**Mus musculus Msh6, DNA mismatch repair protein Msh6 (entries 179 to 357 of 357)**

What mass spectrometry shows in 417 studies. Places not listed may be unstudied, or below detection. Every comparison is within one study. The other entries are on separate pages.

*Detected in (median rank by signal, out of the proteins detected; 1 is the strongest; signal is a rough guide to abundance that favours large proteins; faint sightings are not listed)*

- jejunum	#2900 of 5400 (3 studies, 1900 to 3000)
- proximal colon	#3000 of 5900 (1 study)
- Paneth cells	#2700 of 4600 (1 study)
- liver sinusoidal endothelial cells	#3200 of 6500 (1 study)
- gastric epithelial cells	#2600 of 4400 (1 study)
- Hoxb8-derived macrophages	#2900 of 5100 (2 studies, 2600 to 3200)
- lung	#3400 of 7000 (9 studies, middle half 3200 to 4700)
- Paneth cells (Mus musculus with Salmonella enterica)	#2700 of 4600 (1 study)
- microglia	#3300 of 6300 (7 studies, 1100 to 4000)
- intestine	#3600 of 7600 (3 studies, 2900 to 4400)
- calvaria	#2800 of 4600 (1 study)
- cerebellum	#3400 of 6700 (4 studies, 1900 to 4600)
- small intestine	#3300 of 6000 (2 studies, 2800 to 3800)
- cortical cultures (Mus musculus with Human alphaherpesvirus 1)	#2700 of 4100 (1 study)
- brown adipose tissue	#2900 of 4700 (1 study)
- heart	#3500 of 6500 (3 studies, 3000 to 3800)
- macrophages	#3200 of 5500 (2 studies, 3100 to 3400)
- hypothalamus	#3500 of 6300 (1 study)
- cortical cultures	#2900 of 4200 (1 study)
- large intestine	#3800 of 7300 (1 study)
- primary neurons	#4300 of 9200 (1 study)
- epididymal white adipose tissue	#3000 of 4400 (1 study)
- brain	#3800 of 6900 (9 studies, middle half 3400 to 4200)
- pancreas	#4100 of 7900 (1 study)
- cerebral cortex	#3500 of 5700 (2 studies, 1300 to 5800)
- C2C12 myotubes	#3400 of 5400 (2 studies, 2500 to 4300)
- stomach	#4100 of 7700 (3 studies, 3300 to 4400)
- striatum	#4400 of 8800 (1 study)
- midbrain	#3400 of 5100 (1 study)
- kidney tubules	#3800 of 6100 (2 studies, 3100 to 4500)
- pancreatic islets	#4500 of 8500 (2 studies, 4100 to 4800)
- dorsal root ganglion	#4700 of 8800 (2 studies)
- kidney glomerulus	#4800 of 8800 (1 study)
- thalamus	#4900 of 8800 (1 study)
- hippocampus	#4900 of 7800 (2 studies, 4400 to 5400)
- hippocampal neurons	#4700 of 7300 (2 studies, 4200 to 5300)
- spinal cord	#4800 of 6900 (1 study)
- thoracic aorta	#5500 of 7900 (1 study)
- visceral adipose tissue	#5900 of 8700 (1 study)
- subcutaneous adipose tissue	#6000 of 8700 (1 study)

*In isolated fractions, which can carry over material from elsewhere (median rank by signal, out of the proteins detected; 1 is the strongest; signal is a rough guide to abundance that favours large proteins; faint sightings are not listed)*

- embryonic stem cells, nuclear extract	#44 of 3200 (2 studies, 33 to 55)
- early differentiated embryonic stem cells, chromatin	#66 of 4200 (1 study)
- epiblast stem cells, chromatin	#74 of 4000 (1 study)
- embryonic stem cells, mitotic chromosomes	#140 of 3100 (1 study)
- embryonic stem cells, chromatin	#150 of 3400 (6 studies, 28 to 540)
- embryonic stem cells, cytosol	#200 of 3300 (1 study)
- embryonic stem cells, nucleus	#340 of 4200 (3 studies, 64 to 530)
- pluripotent stem cells, chromatin	#530 of 5600 (1 study)
- T-cell blasts, exosomes	#410 of 3100 (1 study)
- stem cells, chromatin	#520 of 4300 (1 study)
- liver, post-nuclear supernatant	#700 of 3800 (1 study)
- bone marrow, cytoplasm	#1000 of 7300 (1 study)
- brain endothelial cells, extracellular vesicles	#910 of 4900 (1 study)
- pancreas, soluble fraction	#850 of 4000 (1 study)
- SCLC cells, extracellular vesicles	#680 of 2300 (1 study)
- C2C12 cells, cytoplasm	#1300 of 6900 (1 study)
- T-cell blasts, T-cell immunological synaptosomes	#960 of 3300 (1 study)
- retina, membranes	#1200 of 4200 (1 study)
- bone marrow, membranes	#1800 of 8900 (1 study)

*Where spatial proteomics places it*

- chromatin	kidney
- nucleus	liver

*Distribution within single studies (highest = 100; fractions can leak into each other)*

- blastocyst 100, morula 18, 4-cell embryo 10, 8-cell embryo 10, down to 2-cell embryo 8
- thymus 100, spleen 9
- blastocyst 100, morula 51, 8-cell embryo 38, late 1-cell embryo 35, down to MII oocytes 31
- BV-2 cells 100, microglia 71, cultured microglia 13
- bone marrow 100, spleen 99, small intestine 64, large intestine 41, down to gonadal adipose tissue 23
- paw skin 100, dorsal spinal cord 42, dorsal root ganglion 25
- fractions of neural stem cells: cytosol 100, whole 67, nucleus 26

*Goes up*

- B cells purified from lymph nodes of adult C57BL/6 mice; anti-CD40 + IL-4 (40 h) vs naive: 1.8-fold (n=3)
- B cells purified from lymph nodes of adult C57BL/6 mice; anti-IgM (40 h) vs naive: 2-fold (n=3)
- B cells purified from lymph nodes of adult C57BL/6 mice; anti-IgM + anti-CD40 (40 h) vs naive: 2.1-fold (n=3)
- B cells purified from lymph nodes of adult C57BL/6 mice; anti-IgM + anti-CD40 + IL-4 (40 h) vs naive: 2.2-fold (n=3)
- B cells purified from lymph nodes of adult C57BL/6 mice; anti-IgM + IL-4 (40 h) vs naive: 2.4-fold (n=3)
- blastocysts from C57BL/6J female x PWK/PhJ male mice, cultured in vitro from 8-cell embryos vs full-grown oocytes of C57BL/6J female mice; blastocyst vs full-grown oocyte: 89-fold (n=2)
- decellularized extracellular matrix of colon from mice; DSS colitis day 80 vs healthy: 1.6-fold (n=5)
- mouse embryonic fibroblasts and early iPSC colonies during reprogramming with Yamanaka factors; day 3 vs day 0 of reprogramming, CYLD-deficient: 1.6-fold (n=3)
- chromatin purified by SPACE from 46C mouse embryonic stem cells; 2i + LIF medium vs serum + LIF medium: 1.7-fold (n=2)
- organic phase (non-RNA-bound) protein fraction (OOPS) of mouse iKras pancreatic ductal adenocarcinoma cells; Kras G12D induction (doxycycline 24 h) vs uninduced: 1.5-fold (n=8)
- liver of male C57BL/6 mice; CCl4 vs olive oil control: 1.4-fold (n=3)
- oocyte-like cells (mini-oocytes) induced in culture from mouse embryonic stem cells vs fully grown oocytes collected from ovaries of mice; 4F mini-oocytes (day 21) vs in vivo fully grown oocytes: 2.2-fold (n=3)
- naive CD4+ T cells purified from spleens of mice; 24 h activation with anti-CD3/CD28 vs resting, young mice: 1.6-fold (n=3)
- pancreas of mice; cerulein-induced acute pancreatitis vs sham: 1.8-fold (n=6)
- right ventricle of mice; Pkp2 conditional knockout vs control: 1.4-fold (n=5)

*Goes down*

- cytoplasmic fraction of bone marrow cells from INR leukemic mice co-cultured with bone marrow endothelial cells; Compound 27 Elovl1 inhibitor (5 days) vs vehicle: 1.9-fold (n=3)
- brain of C57BL/6J mice; 4 weeks vs 1 week of age: 2.1-fold (n=9)
- primary CD4+ T cells from mice transduced with an empty vector; CD3/CD28 activation for 48 h vs non-stimulated, empty vector: 1.6-fold (n=4)
- mouse embryonic stem cells (E14TG2a) differentiated towards epiblast-like cells; 72 h of epiblast-like cell induction vs untreated: 1.6-fold (n=4)
- mouse EPP2 pancreatic cancer cells with doxycycline-induced Cas9; Elp3 knockout vs control, both with 50 nM rapamycin: 1.6-fold (n=5)
- mouse embryonic stem cell-derived gastruloids; 96 h vs 0 h: 1.6-fold (n=3)
- mouse embryonic stem cell-derived gastruloids; 120 h vs 0 h: 1.8-fold (n=3)
- immortalized bone-marrow-derived macrophages from mice; Pam3CSK4 (100 ng/mL, 6 h) vs untreated: 1.8-fold (n=3)
- immortalized bone-marrow-derived macrophages from mice; extracellular Kdo2-lipid A (1 ng/mL, 24 h) vs untreated: 1.6-fold (n=3)
- immortalized bone-marrow-derived macrophages from mice; Pam3CSK4 priming then transfected Kdo2-lipid A vs untreated: 2-fold (n=3)
- mini-gut organoids grown from mouse Lgr5+ intestinal stem cells in Matrigel; differentiated enterocyte-like state (Wnt inhibition with IWP-2) vs crypt-like state (Wnt stimulation with CHIR99021): 2.1-fold (n=3)
- mini-gut organoids grown in Matrigel from mouse Lgr5+ intestinal stem cells; differentiated (Wnt inhibition, IWP-2) vs crypt-like (Wnt stimulation, CHIR99021): 2-fold (n=3)
- kidney of C57BL/6J mice; 4 weeks vs 1 week of age: 2.7-fold (n=10)
- whole lenses of postnatal day 1 C57BL/6J mice vs whole lenses of embryonic day 15.5 C57BL/6J mice; postnatal day 1 vs embryonic day 15.5, wild type: 1.6-fold (n=3)
- liver of male C57BL/6 mice; NPLC0393 vs no NPLC0393, both with CCl4: 1.3-fold (n=3)
- liver of C57BL/6J mice; 4 weeks vs 1 week of age: 2.2-fold (n=10)
- macrophages differentiated in culture from mouse Hoxb8 progenitors with M-CSF; LPS (100 ng/ml, 24 h) vs untrained: 1.6-fold (n=4)
- macrophages differentiated in culture from mouse Hoxb8 progenitors with M-CSF; poly(I:C) (10 µg/ml, 24 h) vs untrained: 1.5-fold (n=4)
- cultured primary mouse mast cells; IL-4 and IL-33 vs untreated: 1.5-fold (n=4)
- cultured primary mouse mast cells; IgE, IL-4 and IL-33 vs untreated: 1.8-fold (n=4)
- mouse embryonic fibroblast (MEF) cells; osmotic stress (sucrose 450 mosm/L, 24 h) vs control medium, both mock transfected: 1.7-fold (n=5)
- neocortex lysate of CD-1 mice; E15.5 vs E14: 2.4-fold (n=3)
- neocortex lysate of CD-1 mice; P0 vs E17: 3.8-fold (n=3)
- mouse NIH-3T3 fibroblasts; valinomycin vs vehicle: 9.5-fold (n=3)
- oocytes isolated from mouse ovaries; postnatal day 5 vs day 2: 3.7-fold (n=6)
- oocytes isolated from mouse ovaries; postnatal day 15 vs day 10: 1.6-fold (n=6)
- subcutaneous white adipose tissue of male C57BL/6J mice; cold (5 °C) vs thermoneutral (30 °C), 3 weeks: 2-fold (n=5)

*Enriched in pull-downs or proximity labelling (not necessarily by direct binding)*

- anti-GR ChIP pull-downs from mouse embryonic fibroblasts; anti-GR pull-down vs IgG pull-down, in wild-type cells: quantified only in wild-type GR (n=3)
- streptavidin pull-downs of BirA*-fusion proximity labeling in mouse embryonic fibroblasts (MEFs); BirA*-Roquin-1 pull-down vs BirA* alone: 6.2-fold (n=4)
- streptavidin pull-downs of EdU-labelled DNA-bound proteins from murine polyomavirus-infected C57 mouse embryonic fibroblasts; EdU pulse vs DMSO control, harvested immediately: 35-fold (n=5)
- streptavidin pull-downs of EdU-labelled DNA-bound proteins from murine polyomavirus-infected C57 mouse embryonic fibroblasts; EdU pulse-chase (2 h) vs DMSO control with 2 h chase: 14-fold (n=5)
- anti-FLAG pull-downs from nuclear lysates of mouse E14 embryonic stem cells grown in serum-LIF for 48 h; Zbtb2-FLAG pull-down vs untagged wild-type control pull-down: 2.1-fold (n=3)
- anti-FLAG pull-downs from crosslinked chromatin of mouse embryonic stem cells; wild-type Morc3-3xFLAG rescue pull-down vs untagged control pull-down: 33-fold (n=3)
- streptavidin pull-downs of biotinylated proteins from nuclei of mouse embryonic stem cells; full-length ZFP57-TurboID pull-down vs TurboID alone: 4.4-fold (n=4)
- control-antibody and anti-ESRRB chromatin immunoprecipitates from crosslinked mouse E14 embryonic stem cells; anti-ESRRB IP vs control antibody IP, asynchronous cells: 21-fold (n=3)
- streptavidin pull-downs from mouse embryonic stem cells; mTurbo-RBM7 (10 min biotin) vs untagged cells (10 min biotin): 3.2-fold (n=3)
- streptavidin pull-downs of biotinylated proteins from S-phase synchronized mouse NIH3T3 cells; MCM2-TurboID pull-down vs control: 33-fold (n=2)
- streptavidin pull-downs of biotinylated proteins from S-phase synchronized mouse NIH3T3 cells; POLE3-TurboID pull-down vs control: 82-fold (n=2)
- streptavidin pull-downs of biotinylated proteins from S-phase synchronized mouse NIH3T3 cells; POLE4-TurboID pull-down vs control: 14-fold (n=2)

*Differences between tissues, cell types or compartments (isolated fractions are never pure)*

- Mus musculus; brain capillary fraction vs whole brain lysate: 2.2-fold higher (n=4)
- Mus musculus; GFP-positive interneurons vs GFP-negative cells, both from sham mice: 5.1-fold higher (n=6)
- Mus musculus; dorsal spinal cord vs dorsal root ganglia: 1.7-fold higher (n=6)
- FACS-sorted cells from mouse embryonic stem cell-derived gastruloids; BFP-positive vs reporter-negative cells: 2.3-fold higher (n=3)
- Mus musculus; liver vs brain: 1.3-fold higher (n=2)
- mouse neural stem cells; nucleus vs whole cell input: 2.6-fold lower (n=4)
- mouse neural stem cells; nucleus vs cytosol: 3.9-fold lower (n=4)
- Mus musculus T-cell blasts; exosomes vs parental cell lysate: 3.4-fold higher (n=3)
- Mus musculus T-cell blasts; TIS vs parental cell lysate: 5-fold higher (n=3)
- Mus musculus; thymus vs spleen: 9.8-fold higher (n=3)

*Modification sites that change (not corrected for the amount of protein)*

- S137 phosphorylation (P54276): mouse 3T3-L1 adipocytes differentiated in culture; dexamethasone vs untreated, both insulin-stimulated: 3.4-fold lower (n=4)
- S137 phosphorylation (P54276): mouse 3T3-L1 adipocytes differentiated in culture; dexamethasone vs untreated, both unstimulated: 2.6-fold lower (n=4)
- S14 phosphorylation (P54276): mouse 3T3-L1 adipocytes differentiated in culture; insulin (100 nM, 10 min) vs no insulin, in dexamethasone-treated cells: 1.5-fold higher (n=4)
- S14 phosphorylation (P54276): mouse 3T3-L1 adipocytes differentiated in culture; chronic insulin vs untreated, both insulin-stimulated: 2.3-fold lower (n=4)
- S14 phosphorylation (P54276): mouse 3T3-L1 adipocytes differentiated in culture; dexamethasone vs untreated, both insulin-stimulated: 1.6-fold lower (n=4)
- S14 phosphorylation (P54276): mouse 3T3-L1 adipocytes differentiated in culture; antimycin A vs untreated, both insulin-stimulated: 1.5-fold lower (n=4)
- S14 phosphorylation (P54276): mouse 3T3-L1 adipocytes differentiated in culture; dexamethasone vs untreated, both unstimulated: 1.8-fold lower (n=4)
- S14 phosphorylation (P54276): mouse Ba/F3 pro-B cells expressing JAK2; JAK2 V617F vs wild-type JAK2, both untreated: 1.5-fold lower (n=4)
- S227 phosphorylation (P54276): mouse Ba/F3 pro-B cells expressing JAK2; JAK2 V617F vs wild-type JAK2, both untreated: 1.8-fold higher (n=4)
- S227 phosphorylation (P54276): mouse Ba/F3 pro-B cells expressing JAK2; EPO vs untreated, wild-type JAK2: 1.6-fold higher (n=4)
- S227 phosphorylation (P54276): mouse Ba/F3 pro-B cells expressing JAK2; ruxolitinib and EPO vs EPO alone, wild-type JAK2: 2.1-fold lower (n=4)
- S227 phosphorylation (P54276): mouse Ba/F3 pro-B cells expressing JAK2 V617F; Ybx1 shRNA knockdown vs non-targeting shRNA: 1.8-fold higher (n=4)
- S227 phosphorylation (P54276): mouse Ba/F3 cells expressing FLT3-ITD with the insertion in the tyrosine kinase domain; quizartinib (24 h) vs untreated: 2.3-fold higher (n=4)
- S227 phosphorylation (P54276): mouse embryonic stem cells (E14TG2a) differentiated towards epiblast-like cells; 72 h of epiblast-like cell induction vs untreated: 2.3-fold higher (n=4)
- S227 phosphorylation (UID38825): mouse IB10 embryonic stem cells; 1 Gy X-rays vs unirradiated, 5 min after irradiation: 1.5-fold lower (n=6)
- S227 phosphorylation (P54276): quiescent primary lung fibroblasts from mice, grown to confluence in culture; 32 °C vs 37 °C, both in 350 mOsm/l medium: 1.4-fold higher (n=2)
- S252 phosphorylation (P54276): quiescent primary lung fibroblasts from mice, grown to confluence in culture; 32 °C vs 37 °C, both in 350 mOsm/l medium: 1.5-fold higher (n=2)
- S252 phosphorylation (P54276): mouse NIH3T3 cell clones stably expressing human Erk1; day 3 vs day 1 after plating, Erk1 R84H: 13-fold higher (n=3)
- S252 phosphorylation (P54276): mouse NIH3T3 cell clones stably expressing human Erk1; BVD-523 vs no inhibitor, Erk1 R84S, day 3: 6.9-fold higher (n=3)
- S254 phosphorylation (P54276): mouse embryonic stem cells (E14TG2a) differentiated towards epiblast-like cells; 72 h of epiblast-like cell induction vs untreated: 5.2-fold lower (n=4)
- S256 phosphorylation (P54276): mouse Ba/F3 pro-B cells expressing JAK2; JAK2 V617F vs wild-type JAK2, both untreated: 3.7-fold higher (n=4)
- S256 phosphorylation (P54276): mouse embryonic stem cells (E14TG2a) differentiated towards epiblast-like cells; 30 min of epiblast-like cell induction vs untreated: 4.3-fold lower (n=4)
- S256 phosphorylation (P54276): quiescent primary lung fibroblasts from mice, grown to confluence in culture; 32 °C vs 37 °C, both in 350 mOsm/l medium: 1.5-fold higher (n=2)
- S261 phosphorylation (P54276): mouse embryonic stem cells grown in SILAC medium; etoposide (0.5 µM, 4 h) vs untreated: 1.6-fold higher (n=2)
- S261 phosphorylation (P54276): mouse NIH3T3 cell clones stably expressing human Erk1; day 3 vs day 1 after plating, Erk1 R84H: 8.2-fold higher (n=3)
- S274 and/or S275 phosphorylation (P54276): quiescent primary lung fibroblasts from mice, grown to confluence in culture; 32 °C vs 37 °C, both in 350 mOsm/l medium: 1.8-fold higher (n=2)
- S285 phosphorylation (P54276): mouse Ba/F3 pro-B cells expressing JAK2; JAK2 V617F vs wild-type JAK2, both untreated: 1.9-fold higher (n=4)
- S285 phosphorylation (P54276): mouse Ba/F3 pro-B cells expressing JAK2; EPO vs untreated, wild-type JAK2: 1.9-fold higher (n=4)
- S285 phosphorylation (P54276): ULK1/ULK2 double knockout mouse embryonic fibroblasts; HBSS starvation (1 h) vs fed DMEM, in ULK1-re-expressing cells: 2-fold lower (n=5)
- S285 phosphorylation (P54276): mouse embryonic stem cells (E14TG2a) differentiated towards epiblast-like cells; 72 h of epiblast-like cell induction vs untreated: 3.5-fold higher (n=4)
- S285 phosphorylation (UID38812): mouse IB10 embryonic stem cells; 1 Gy X-rays vs unirradiated, 5 min after irradiation: 1.6-fold lower (n=6)
- S60 phosphorylation (P54276): Erk1-knockout, Erk2-null mouse embryonic stem cells expressing analogue-sensitive Erk2 Q103A and inducible cRAF-ErT2; 4OHT induction of cRAF-ErT2 (2 h) vs non-induced, both with DMSO: 2.1-fold higher (n=3)
- S60 phosphorylation (P54276): Erk1-knockout, Erk2-null mouse embryonic stem cells expressing analogue-sensitive Erk2 Q103A and inducible cRAF-ErT2; 1-NM-PP1 vs DMSO pretreatment, both with 4OHT induction: 2.2-fold lower (n=3)
- S60 phosphorylation (UID109535): mouse IB10 embryonic stem cells; 1 Gy X-rays vs unirradiated, 5 min after irradiation: 1.7-fold higher (n=6)
- S60 phosphorylation (UID109535): mouse IB10 embryonic stem cells; 1 Gy X-rays vs unirradiated, 4 h after irradiation: 1.9-fold higher (n=6)
- S62 phosphorylation (P54276): mouse Ba/F3 pro-B cells expressing JAK2; JAK2 V617F vs wild-type JAK2, both untreated: 7.7-fold higher (n=4)
- S62 phosphorylation (P54276): mouse Ba/F3 pro-B cells expressing JAK2; EPO vs untreated, wild-type JAK2: 3.4-fold higher (n=4)
- S63 phosphorylation (P54276): mouse 3T3-L1 adipocytes differentiated in culture; dexamethasone vs untreated, both insulin-stimulated: 1.7-fold lower (n=4)
- S63 phosphorylation (P54276): mouse 3T3-L1 adipocytes differentiated in culture; dexamethasone vs untreated, both unstimulated: 1.7-fold lower (n=4)
- S63 phosphorylation (P54276): hippocampus of adult male C57BL/6N mice; pilocarpine-induced status epilepticus vs mock treatment, both 4 h after, diazepam given to both: 1.3-fold higher (n=4)
- S77 phosphorylation (P54276): Erk1-knockout, Erk2-null mouse embryonic stem cells expressing analogue-sensitive Erk2 Q103A and inducible cRAF-ErT2; 4OHT induction of cRAF-ErT2 (2 h) vs non-induced, both with DMSO: 1.7-fold higher (n=3)
- S77 phosphorylation (P54276): Erk1-knockout, Erk2-null mouse embryonic stem cells expressing analogue-sensitive Erk2 Q103A and inducible cRAF-ErT2; 1-NM-PP1 vs DMSO pretreatment, both with 4OHT induction: 1.8-fold lower (n=3)
- S79 phosphorylation (P54276): Erk1-knockout, Erk2-null mouse embryonic stem cells expressing analogue-sensitive Erk2 Q103A and inducible cRAF-ErT2; 4OHT induction of cRAF-ErT2 (2 h) vs non-induced, both with DMSO: 1.5-fold higher (n=3)
- S79 phosphorylation (P54276): Erk1-knockout, Erk2-null mouse embryonic stem cells expressing analogue-sensitive Erk2 Q103A and inducible cRAF-ErT2; 1-NM-PP1 vs DMSO pretreatment, both with 4OHT induction: 1.3-fold lower (n=3)
- S827 phosphorylation (P54276): mouse Ba/F3 pro-B cells expressing JAK2; EPO vs untreated, wild-type JAK2: 2.1-fold higher (n=4)
- S827 phosphorylation (P54276): mouse Ba/F3 cells expressing FLT3-ITD with the insertion in the juxtamembrane domain; quizartinib (1.5 h) vs untreated: 2-fold higher (n=4)
- T139 phosphorylation (P54276): mouse 3T3-L1 adipocytes differentiated in culture; dexamethasone vs untreated, both unstimulated: 4.8-fold lower (n=4)